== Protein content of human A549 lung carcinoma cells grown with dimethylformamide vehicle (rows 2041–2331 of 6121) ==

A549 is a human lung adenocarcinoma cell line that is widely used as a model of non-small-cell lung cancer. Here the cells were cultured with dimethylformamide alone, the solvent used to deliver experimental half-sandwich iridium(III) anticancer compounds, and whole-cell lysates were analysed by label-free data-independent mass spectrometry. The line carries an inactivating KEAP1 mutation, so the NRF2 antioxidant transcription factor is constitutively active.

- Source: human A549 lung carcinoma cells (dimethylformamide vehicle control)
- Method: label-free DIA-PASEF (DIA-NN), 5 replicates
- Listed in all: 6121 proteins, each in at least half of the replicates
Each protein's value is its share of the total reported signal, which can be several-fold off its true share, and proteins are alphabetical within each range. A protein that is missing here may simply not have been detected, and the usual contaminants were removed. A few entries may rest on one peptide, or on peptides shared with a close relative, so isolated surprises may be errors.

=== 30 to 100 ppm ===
Alpha- and gamma-adaptin-binding protein p34 (AAGAB) [Q6PD74]; ATP-binding cassette sub-family F member 1 (ABCF1) [Q8NE71]; ATP-binding cassette sub-family F member 3 (ABCF3) [Q9NUQ8]; Abl interactor 1 (ABI1) [Q8IZP0]; Acetyl-CoA acetyltransferase, cytosolic (ACAT2) [Q9BWD1]; Actin-like protein 6A (ACTL6A) [O96019]; Alpha-adducin (ADD1) [P35611]; Protein ELYS (AHCTF1) [Q8WYP5]; Adenosylhomocysteinase 3 (AHCYL2) [Q96HN2]; Ferroptosis suppressor protein 1 (AIFM2) [Q9BRQ8]; Proline-rich AKT1 substrate 1 (AKT1S1) [Q96B36]; AKT-interacting protein (AKTIP) [Q9H8T0]; Retinaldehyde dehydrogenase 3 (ALDH1A3) [P47895]; Alpha-1,3/1,6-mannosyltransferase ALG2 (ALG2) [Q9H553]; DNA dC->dU-editing enzyme APOBEC-3C (APOBEC3C) [Q9NRW3]; Damage-control phosphatase ARMT1 (ARMT1) [Q9H993]; V-type proton ATPase subunit d 1 (ATP6V0D1) [P61421]; Probable phospholipid-transporting ATPase IIA (ATP9A) [O75110].
ATR-interacting protein (ATRIP) [Q8WXE1]; Ataxin-2-like protein (ATXN2L) [Q8WWM7]; BAG family molecular chaperone regulator 3 (BAG3) [O95817]; BMP-2-inducible protein kinase (BMP2K) [Q9NSY1]; Ribosome biogenesis protein BMS1 homolog (BMS1) [Q14692]; Calcium voltage-gated channel auxiliary subunit alpha2delta 1 (CACNA2D1) [A0A994J595]; Calpain-5 (CAPN5) [O15484]; Chromobox protein homolog 5 (CBX5) [P45973]; Coiled-coil domain-containing protein 137 (CCDC137) [Q6PK04]; Serine/threonine-protein kinase MRCK alpha (CDC42BPA) [A0A0A0MRJ1]; Protein CDV3 homolog (CDV3) [Q9UKY7]; Chromodomain-helicase-DNA-binding protein 2 (CHD2) [O14647]; Calcium homeostasis endoplasmic reticulum protein (CHERP) [Q8IWX8]; Charged multivesicular body protein 1b (CHMP1B) [Q7LBR1]; Charged multivesicular body protein 5 (CHMP5) [Q9NZZ3]; Cytochrome c oxidase assembly factor 6 homolog (COA6) [Q5JTJ3]; COP9 signalosome complex subunit 2 (COPS2) [P61201]; COP9 signalosome complex subunit 6 (COPS6) [Q7L5N1].
Heme A synthase COX15 (COX15) [Q7KZN9]; Cysteine-rich protein 2 (CRIP2) [P52943]; Crk-like protein (CRKL) [P46109]; Casein kinase II subunit alpha' (CSNK2A2) [P19784]; Cleavage stimulation factor subunit 1 (CSTF1) [Q05048]; Cullin-4A (CUL4A) [Q13619]; Cullin-4B (CUL4B) [A0A7P0TAQ3]; Pre-mRNA-splicing factor CWC22 homolog (CWC22) [Q9HCG8]; Drebrin-like protein (DBNL) [Q9UJU6]; DDB1- and CUL4-associated factor 8 (DCAF8) [Q5TAQ9]; DCN1-like protein 5 (DCUN1D5) [Q9BTE7]; DNA damage-binding protein 2 (DDB2) [Q92466]; Probable ATP-dependent RNA helicase DDX27 (DDX27) [Q96GQ7]; 2,4-dienoyl-CoA reductase [(3E)-enoyl-CoA-producing], mitochondrial (DECR1) [Q16698]; Dihydrofolate reductase (DHFR) [P00374]; Deoxyhypusine synthase (DHPS) [P49366]; DnaJ homolog subfamily C member 3 (DNAJC3) [Q13217]; Aspartyl aminopeptidase (DNPEP) [Q9ULA0].
Cytoplasmic dynein 1 light intermediate chain 2 (DYNC1LI2) [O43237]; Protein ecdysoneless homolog (ECD) [O95905]; Interferon-induced, double-stranded RNA-activated protein kinase (EIF2AK2) [P19525]; Eukaryotic translation initiation factor 3 subunit I (EIF3I) [Q13347]; ER membrane protein complex subunit 4 (EMC4) [Q5J8M3]; Epidermal growth factor receptor kinase substrate 8-like protein 2 (EPS8L2) [Q9H6S3]; Endoplasmic reticulum metallopeptidase 1 (ERMP1) [Q7Z2K6]; Exocyst complex component 8 (EXOC8) [Q8IYI6]; Exosome complex component 10 (EXOSC10) [Q01780]; Acyl-CoA (8-3)-desaturase (FADS1) [O60427]; Oxaloacetate tautomerase FAHD2A, mitochondrial (FAHD2A) [Q96GK7]; Fanconi anemia group A protein (FANCA) [O15360]; Fanconi anemia group I protein (FANCI) [Q9NVI1]; F-box only protein 22 (FBXO22) [Q8NEZ5]; Squalene synthase (FDFT1) [P37268]; Ketosamine-3-kinase (FN3KRP) [Q9HA64]; Formin-binding protein 1-like (FNBP1L) [Q5T0N5]; Fibronectin type III domain-containing protein 3B (FNDC3B) [Q53EP0].
Protein farnesyltransferase subunit beta (FNTB) [P49356]; Far upstream element-binding protein 3 (FUBP3) [Q96I24]; Large ribosomal subunit protein mL64 (GADD45GIP1) [Q8TAE8]; N-acetylgalactosaminyltransferase 7 (GALNT7) [Q86SF2]; Guanidinoacetate N-methyltransferase (GAMT) [Q14353]; Glutamine amidotransferase-like class 1 domain-containing protein 1 (GATD1) [Q8NB37]; Grancalcin (GCA) [P28676]; GDP-D-glucose phosphorylase 1 (GDPGP1) [Q6ZNW5]; Glycine dehydrogenase (decarboxylating), mitochondrial (GLDC) [P23378]; Guanine nucleotide-binding protein subunit alpha-11 (GNA11) [P29992]; Guanine nucleotide-binding protein G(q) subunit alpha (GNAQ) [P50148]; Glucosamine 6-phosphate N-acetyltransferase (GNPNAT1) [Q96EK6]; Golgi phosphoprotein 3 (GOLPH3) [Q9H4A6]; Golgi SNAP receptor complex member 2 (GOSR2) [O14653]; G patch domain-containing protein 8 (GPATCH8) [Q9UKJ3]; G-patch domain and KOW motifs-containing protein (GPKOW) [Q92917]; G protein-coupled receptor kinase 4 (GRK4) [P32298]; G protein-coupled receptor kinase 6 (GRK6) [P43250].
Intracellular hyaluronan-binding protein 4 (HABP4) [Q5JVS0]; Guanosine-3',5'-bis(diphosphate) 3'-pyrophosphohydrolase MESH1 (HDDC3) [Q8N4P3]; HEAT repeat-containing protein 3 (HEATR3) [Q7Z4Q2]; Hepatocyte growth factor-regulated tyrosine kinase substrate (HGS) [O14964]; HIG1 domain family member 1A, mitochondrial (HIGD1A) [Q9Y241]; Helicase-like transcription factor (HLTF) [Q14527]; High mobility group protein B2 (HMGB2) [P26583]; Protein Hook homolog 3 (HOOK3) [Q86VS8]; Heat shock 70 kDa protein 14 (HSPA14) [Q0VDF9]; Interferon-induced 35 kDa protein (IFI35) [P80217]; Inhibitor of nuclear factor kappa-B kinase-interacting protein (IKBIP) [Q70UQ0]; INTS2 [J3KMZ7]; Integrator complex subunit 7 (INTS7) [Q9NVH2]; Integrator complex subunit 9 (INTS9) [Q9NV88]; Isochorismatase domain-containing protein 1 (ISOC1) [Q96CN7]; Lysine-specific demethylase 5C (KDM5C) [P41229]; Kinesin-like protein KIF11 (KIF11) [P52732]; Kinesin light chain 2 (KLC2) [Q9H0B6].
Trans-3-hydroxy-L-proline dehydratase (L3HYPDH) [Q96EM0]; Ragulator complex protein LAMTOR2 (LAMTOR2) [Q9Y2Q5]; La-related protein 4 (LARP4) [Q71RC2]; Protein LBH (LBH) [B5MBX5]; Leucine carboxyl methyltransferase 1 (LCMT1) [Q9UIC8]; LIM and calponin homology domains-containing protein 1 (LIMCH1) [Q9UPQ0]; Lysophosphatidylcholine acyltransferase 1 (LPCAT1) [Q8NF37]; Leucine-rich repeat-containing protein 40 (LRRC40) [Q9H9A6]; Volume-regulated anion channel subunit LRRC8D (LRRC8D) [Q7L1W4]; U6 snRNA-associated Sm-like protein LSm3 (LSM3) [P62310]; E3 ubiquitin-protein ligase listerin (LTN1) [O94822]; ADP-ribose glycohydrolase MACROD1 (MACROD1) [Q9BQ69]; Dolichyl-diphosphooligosaccharide--protein glycosyltransferase subunit MAGT1 (MAGT1) [Q9H0U3]; Alpha-mannosidase 2C1 (MAN2C1) [Q9NTJ4]; Dual specificity mitogen-activated protein kinase kinase 1 (MAP2K1) [Q02750]; Dual specificity mitogen-activated protein kinase kinase 4 (MAP2K4) [P45985]; Ensconsin (MAP7) [Q14244]; MAPK-interacting and spindle-stabilizing protein-like (MAPK1IP1L) [Q8NDC0].
Serine/threonine-protein kinase MARK2 (MARK2) [E7ETY4]; Mitochondrial antiviral-signaling protein (MAVS) [Q7Z434]; Methionine aminopeptidase 1 (METAP1) [P53582]; RNA N(6)-adenosine-methyltransferase METTL16 (METTL16) [Q86W50]; N(6)-adenosine-methyltransferase catalytic subunit METTL3 (METTL3) [Q86U44]; Alpha-1,3-mannosyl-glycoprotein 2-beta-N-acetylglucosaminyltransferase (MGAT1) [P26572]; Glutathione S-transferase 3, mitochondrial (MGST3) [O14880]; Mannose-6-phosphate isomerase (MPI) [P34949]; Double-strand break repair protein MRE11 (MRE11) [P49959]; rRNA methyltransferase 3, mitochondrial (MRM3) [Q9HC36]; Large ribosomal subunit protein mL37 (MRPL37) [Q9BZE1]; Large ribosomal subunit protein mL40 (MRPL40) [Q9NQ50]; Large ribosomal subunit protein mL53 (MRPL53) [Q96EL3]; Protein misato homolog 1 (MSTO1) [Q9BUK6]; Myotubularin-related protein 12 (MTMR12) [Q9C0I1]; Metaxin-1 (MTX1) [Q13505]; Mucin-5B (MUC5B) [Q9HC84]; Myelin expression factor 2 (MYEF2) [Q9P2K5].
Unconventional myosin-Id (MYO1D) [O94832]; Unconventional myosin-IXb (MYO9B) [Q13459]; N-alpha-acetyltransferase 50 (NAA50) [Q9GZZ1]; NEDD8-activating enzyme E1 regulatory subunit (NAE1) [Q13564]; N-acetyl-D-glucosamine kinase (NAGK) [Q9UJ70]; Nicotinate phosphoribosyltransferase (NAPRT) [Q6XQN6]; Condensin complex subunit 3 (NCAPG) [Q9BPX3]; Nck-associated protein 1 (NCKAP1) [Q9Y2A7]; NADH dehydrogenase [ubiquinone] 1 beta subcomplex subunit 5, mitochondrial (NDUFB5) [O43674]; NADH dehydrogenase [ubiquinone] 1 beta subcomplex subunit 7 (NDUFB7) [P17568]; NEDD4 E3 ubiquitin protein ligase (NEDD4) [A0A3B3IUC1]; Cysteine desulfurase (NFS1) [Q9Y697]; Protein NipSnap homolog 2 (NIPSNAP2) [O75323]; Deaminated glutathione amidase (NIT1) [Q86X76]; NAD(P) transhydrogenase, mitochondrial (NNT) [Q13423]; Nitric oxide-associated protein 1 (NOA1) [Q8NC60]; NODAL modulator 1 (NOMO1) [A0A0G2JN29]; NPC intracellular cholesterol transporter 2 (NPC2) [P61916].
Neuroplastin (NPTN) [Q9Y639]; Ribosyldihydronicotinamide dehydrogenase [quinone] (NQO2) [P16083]; Nuclear receptor-binding protein (NRBP1) [F8W6G1]; Neuropilin-1 (NRP1) [O14786]; NEDD8 ultimate buster 1 (NUB1) [Q9Y5A7]; NudC domain-containing protein 3 (NUDCD3) [Q8IVD9]; Nuclear pore complex protein Nup133 (NUP133) [Q8WUM0]; Nuclear pore complex protein Nup85 (NUP85) [Q9BW27]; 2'-5'-oligoadenylate synthase 3 (OAS3) [Q9Y6K5]; Dynamin-like GTPase OPA1, mitochondrial (OPA1) [O60313]; Oxysterol-binding protein-related protein 8 (OSBPL8) [Q9BZF1]; tRNA N6-adenosine threonylcarbamoyltransferase (OSGEP) [Q9NPF4]; Bifunctional 3'-phosphoadenosine 5'-phosphosulfate synthase 2 (PAPSS2) [O95340]; Protein PBDC1 (PBDC1) [Q9BVG4]; Pyruvate carboxylase, mitochondrial (PC) [P11498]; PEST proteolytic signal-containing nuclear protein (PCNP) [Q8WW12]; Phosducin-like protein 3 (PDCL3) [Q9H2J4]; ATP-dependent 6-phosphofructokinase, muscle type (PFKM) [P08237].
Phosphopentomutase (PGM2) [Q96G03]; Phosphorylated adapter RNA export protein (PHAX) [Q9H814]; GPI-anchor transamidase component PIGS (PIGS) [Q96S52]; Protein POF1B (POF1B) [Q8WVV4]; DNA polymerase epsilon catalytic subunit A (POLE) [Q07864]; DNA-directed RNA polymerase III subunit RPC1 (POLR3A) [O14802]; Protein O-mannose kinase (POMK) [Q9H5K3]; Ribonucleases P/MRP protein subunit POP1 (POP1) [Q99575]; Phosphopantothenate--cysteine ligase (PPCS) [Q9HAB8]; Protein arginine N-methyltransferase 3 (PRMT3) [O60678]; Exopolyphosphatase PRUNE1 (PRUNE1) [Q86TP1]; Focal adhesion kinase 1 (PTK2) [Q05397]; Putative peptidyl-tRNA hydrolase PTRHD1 (PTRHD1) [Q6GMV3]; Pseudouridylate synthase 1 homolog (PUS1) [G8JLB3]; Partner of Y14 and mago (PYM1) [Q9BRP8]; Dihydropteridine reductase (QDPR) [P09417]; KH domain-containing RNA-binding protein QKI (QKI) [Q96PU8]; Ras-related protein Rab-13 (RAB13) [P51153].
Ras-related protein Rab-21 (RAB21) [Q9UL25]; Ras-related protein Rab-27B (RAB27B) [O00194]; Ras-related protein Rab-34 (RAB34) [Q9BZG1]; DNA repair protein RAD50 (RAD50) [Q92878]; Ral GTPase-activating protein subunit beta (RALGAPB) [Q86X10]; Ran GTPase-activating protein 1 (RANGAP1) [P46060]; Rap1 GTPase-GDP dissociation stimulator 1 (RAP1GDS1) [P52306]; RNA-binding protein 25 (RBM25) [P49756]; RNA-binding protein 39 (RBM39) [Q14498]; RNA-binding protein 47 (RBM47) [A0AV96]; Retinol dehydrogenase 11 (RDH11) [Q8TC12]; Reticulophagy regulator 3 (RETREG3) [Q86VR2]; Rho-related GTP-binding protein RhoC (RHOC) [P08134]; Rho-associated protein kinase 2 (ROCK2) [O75116]; RNA polymerase II-associated protein 3 (RPAP3) [Q9H6T3]; Large ribosomal subunit protein eL43 (RPL37A) [P61513]; Ribonuclease P protein subunit p40 (RPP40) [O75818]; Ribosomal protein S6 kinase beta-1 (RPS6KB1) [P23443].
Ribosomal RNA-processing protein 8 (RRP8) [O43159]; RUN and FYVE domain-containing protein 1 (RUFY1) [Q96T51]; U4/U6.U5 tri-snRNP-associated protein 1 (SART1) [O43290]; Saccharopine dehydrogenase-like oxidoreductase (SCCPDH) [Q8NBX0]; Succinate dehydrogenase assembly factor 2, mitochondrial (SDHAF2) [Q9NX18]; Protein transport protein sec16 (SEC16A) [F1T0I1]; Vesicle-trafficking protein SEC22b (SEC22B) [O75396]; Splicing factor 3B subunit 4 (SF3B4) [Q15427]; Sideroflexin-3 (SFXN3) [Q9BWM7]; Endophilin-A2 (SH3GL1) [Q99961]; SHC-transforming protein 1 (SHC1) [P29353]; Leucine-rich repeat protein SHOC-2 (SHOC2) [Q9UQ13]; Shootin-1 (SHTN1) [A0MZ66]; Solute carrier family 16 member 3 (SLC16A3) [J3KTM6]; Long-chain fatty acid transport protein 4 (SLC27A4) [Q6P1M0]; Equilibrative nucleoside transporter 1 (SLC29A1) [Q99808]; Zinc transporter 7 (SLC30A7) [Q8NEW0]; Solute carrier family 35 member F2 (SLC35F2) [Q8IXU6].
Choline transporter-like protein 1 (SLC44A1) [Q8WWI5]; Sodium- and chloride-dependent taurine transporter (SLC6A6) [P31641]; Small nuclear ribonucleoprotein F (SNRPF) [P62306]; Beta-2-syntrophin (SNTB2) [Q13425]; Sorting nexin-2 (SNX2) [O60749]; Sorting nexin-24 (SNX24) [Q9Y343]; Serine palmitoyltransferase 1 (SPTLC1) [O15269]; SLIT-ROBO Rho GTPase-activating protein 1 (SRGAP1) [Q7Z6B7]; SRSF protein kinase 2 (SRPK2) [A0A994J591]; Serine racemase (SRR) [Q9GZT4]; Serrate RNA effector molecule homolog (SRRT) [Q9BXP5]; Serine/arginine-rich splicing factor 10 (SRSF10) [O75494]; Translocon-associated protein subunit alpha (SSR1) [P43307]; Double-stranded RNA-binding protein Staufen homolog 1 (STAU1) [O95793]; Succinate--CoA ligase [ADP-forming] subunit beta, mitochondrial (SUCLA2) [Q9P2R7]; Sulfotransferase 1A3 (SULT1A3) [P0DMM9]; Sulfotransferase 2B1 (SULT2B1) [O00204]; Transcription initiation protein SPT3 homolog (SUPT3H) [O75486].
Transcription elongation factor SPT5 (SUPT5H) [O00267]; ATP-dependent RNA helicase SUPV3L1, mitochondrial (SUPV3L1) [Q8IYB8]; Symplekin (SYMPK) [Q92797]; Threonine--tRNA ligase, mitochondrial (TARS2) [Q9BW92]; Testis-expressed protein 10 (TEX10) [Q9NXF1]; Alpha-globin transcription factor CP2 (TFCP2) [Q12800]; THO complex subunit 6 (THOC6) [Q86W42]; Mitochondrial import inner membrane translocase subunit Tim17-B (TIMM17B) [O60830]; Transmembrane 9 superfamily member 4 (TM9SF4) [Q92544]; Transmembrane emp24 domain-containing protein 5 (TMED5) [Q9Y3A6]; Transmembrane emp24 domain-containing protein 7 (TMED7) [Q9Y3B3]; Protein kish-A (TMEM167A) [Q8TBQ9]; Transmembrane protein 214 (TMEM214) [Q6NUQ4]; Mitochondrial import receptor subunit TOM5 homolog (TOMM5) [Q8N4H5]; tRNA (guanine(37)-N(1))-methyltransferase (TRMT5) [Q32P41]; Tubulin gamma-1 chain (TUBG1) [P23258]; U2 snRNP-associated SURP motif-containing protein (U2SURP) [O15042]; Uveal autoantigen with coiled-coil domains and ankyrin repeats (UACA) [Q9BZF9].
Ubiquitin-associated protein 2-like (UBAP2L) [Q14157]; Ubiquitin-conjugating enzyme E2 A (UBE2A) [P49459]; Ubiquitin-conjugating enzyme E2 D1 (UBE2D1) [P51668]; Ubiquitin-conjugating enzyme E2 T (UBE2T) [Q9NPD8]; E3 ubiquitin-protein ligase UBR5 (UBR5) [O95071]; Ubiquitin carboxyl-terminal hydrolase isozyme L3 (UCHL3) [P15374]; UDP-glucuronosyltransferase 1A9 (UGT1A9) [O60656]; Protein unc-119 homolog B (UNC119B) [A6NIH7]; Regulator of nonsense transcripts 1 (UPF1) [Q92900]; Unhealthy ribosome biogenesis protein 2 homolog (URB2) [Q14146]; U3 small nucleolar RNA-associated protein 4 homolog (UTP4) [Q969X6]; Vacuolar ATPase assembly integral membrane protein VMA21 (VMA21) [Q3ZAQ7]; Intermembrane lipid transfer protein VPS13C (VPS13C) [Q709C8]; Vacuolar protein sorting-associated protein 33B (VPS33B) [Q9H267]; Vacuolar protein sorting-associated protein 37C (VPS37C) [A5D8V6]; Vam6/Vps39-like protein (VPS39) [Q96JC1]; Vacuolar protein sorting-associated protein 4A (VPS4A) [Q9UN37]; WD repeat-containing protein 75 (WDR75) [Q8IWA0].
Exportin-7 (XPO7) [Q9UIA9]; Protein YIPF4 (YIPF4) [Q9BSR8]; Cytoplasmic 60S subunit biogenesis factor ZNF622 (ZNF622) [Q969S3].